Homo sapiens TMEM242, Transmembrane protein 242

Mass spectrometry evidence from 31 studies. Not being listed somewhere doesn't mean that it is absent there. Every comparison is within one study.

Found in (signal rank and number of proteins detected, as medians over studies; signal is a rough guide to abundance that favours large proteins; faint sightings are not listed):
• embryonic stem cells; no. 4400 of 7200 (1 study)
• HEK293 cells; no. 4800 of 8200 (5 studies, 3700 to 5200)
• CD4+ T cells; no. 4900 of 7700 (1 study)
• left ventricle; no. 4600 of 6700 (2 studies, 4300 to 4900)
• LNCaP cells; no. 5400 of 8800 (1 study)
• Huh7 cells; no. 5000 of 7400 (1 study)
• HT-1080 cells; no. 5700 of 8200 (1 study)
• iPSC-derived cardiomyocytes; no. 7300 of 11000 (1 study)

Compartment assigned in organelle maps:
• mitochondrion; NCI-H1568 cells, NCI-H2009 cells, Flp-In 293 cells, HEK293 cells
• mitochondrial membrane; HCC827 cells, U251 cells

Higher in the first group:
• human HCT116 cells with auxin-inducible degron-tagged UPF1; auxin-induced UPF1 depletion (12 h) vs DMSO: 2.3-fold (n=3)
• human HCT116 cells with auxin-inducible degron-tagged UPF1; auxin-induced UPF1 depletion (15 h) vs DMSO: 2.4-fold (n=5)
• human HCT116 cells with auxin-inducible degron-tagged UPF1; auxin-induced UPF1 depletion (18 h) vs DMSO: 2.5-fold (n=5)
• human HCT116 cells with auxin-inducible degron-tagged UPF1; auxin-induced UPF1 depletion (24 h) vs DMSO: 3.8-fold (n=4)
• mitochondria isolated from human HEK293 cells; YME1L siRNA vs control siRNA, in wild type: 5.3-fold (n=3)
• mitochondria isolated from human HEK293 cells; YME1L siRNA vs control siRNA, in Tim8b knockout: 5.7-fold (n=3)
• human Huh7 cells; 10 µM DUBTAC A1 (48 h) vs DMSO: 1.7-fold (n=3)
• human IMR90 lung fibroblasts; 8 uM Bortezomib (4 h) vs untreated, proliferative cells: 1.7-fold (n=4)
• human JMSU1 bladder cancer cells; erdafitinib-resistant vs parental: 1.7-fold (n=3)
• human PaTu-8902 pancreatic cancer cells; 500 nM brequinar (24 h) vs DMSO: 1.4-fold (n=3)
• human PaTu-8988T pancreatic cancer cells; 500 nM brequinar (24 h) vs DMSO: 1.4-fold (n=3)
• in vitro differentiated human SGBS adipocytes; 10 µM TBBPA vs DMSO (4 days): 2.2-fold (n=4)
• in vitro differentiated human SGBS adipocytes; 10 µM TCBPA vs DMSO (4 days): 2-fold (n=4)
• in vitro differentiated human SGBS adipocytes; rosiglitazone vs DMSO (8 days): 1.6-fold (n=3)
• in vitro differentiated human SGBS adipocytes; 10 µM TBBPA vs DMSO (8 days): 3.7-fold (n=4)
• human TOV-112D ovarian cancer cells treated with transfection reagent; tRNALeu(TAA) transfection vs no tRNA, both with 100 nM camptothecin: 1.6-fold (n=3)

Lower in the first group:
• cultured human cells (FamC set); Torin vs DMSO: 1.5-fold (n=4)
• cultured human cells (FamB set); Torin vs DMSO: 1.6-fold (n=4)
• human Huh7 hepatoma cells; 10 mM FAC with copper vs untreated: 1.6-fold (n=4)
• proliferative early-passage human IMR90 lung fibroblasts; DMAG-17 (3 days) vs untreated: quantified only in untreated (n=3)
• human IMR90 lung fibroblasts; replicative senescence vs proliferative cells: quantified only in Proliferative (n=4)
• human hiPSC-derived Ngn2-induced neurons vs human hiPSCs; Ngn2-induced neurons (18 days) vs hiPSCs: 10-fold (n=2)
• H9 human embryonic stem cells differentiating into induced neurons by NGN2 induction; day 1 vs day 0 of neuronal differentiation: 1.6-fold (n=2)
• H9 human embryonic stem cells differentiating into induced neurons by NGN2 induction; day 2 vs day 0 of neuronal differentiation: 2-fold (n=2)
• H9 human embryonic stem cells differentiating into induced neurons by NGN2 induction; day 4 vs day 0 of neuronal differentiation: 2-fold (n=2)
• H9 human embryonic stem cells differentiating into induced neurons by NGN2 induction; day 6 vs day 0 of neuronal differentiation: 2.2-fold (n=2); this study has 3 more such comparisons
• human induced pluripotent stem cells 201B7 vs human dermal fibroblasts HDF1388 in culture; iPSC 201B7 vs parental dermal fibroblasts: 5-fold (n=3)
• human induced pluripotent stem cells differentiated into keratinocytes in culture; day 17 of differentiation vs day 0: 1.5-fold (n=5)
• human LNCaP cells; compound T (48 h) vs DMSO: 2.6-fold (n=3)
• human NCI-H1944 lung adenocarcinoma cells; IFN-γ (24 h) vs no IFN-γ, both with PTP4A1 siRNA: 1.3-fold (n=3)
• human NCI-H1944 lung adenocarcinoma cells; IFN-γ (48 h) vs no IFN-γ, both with PTP4A1 siRNA: 1.5-fold (n=3)
• human PC3 cells; compound T (48 h) vs DMSO: 2.7-fold (n=3)